Title: Dihydrolipoyl dehydrogenase (lpdA), Haloferax volcanii

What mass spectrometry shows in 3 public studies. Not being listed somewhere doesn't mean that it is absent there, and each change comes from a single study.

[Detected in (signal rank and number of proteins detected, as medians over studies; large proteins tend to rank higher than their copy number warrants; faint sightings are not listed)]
  cultured cells — no. 180 of 2100 (2 studies, 140 to 210)

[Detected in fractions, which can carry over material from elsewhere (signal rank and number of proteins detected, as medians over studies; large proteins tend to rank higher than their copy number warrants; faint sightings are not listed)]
  cultured cells, soluble fraction — no. 390 of 2200 (1 study)
  cultured cells, membranes — no. 600 of 2200 (1 study)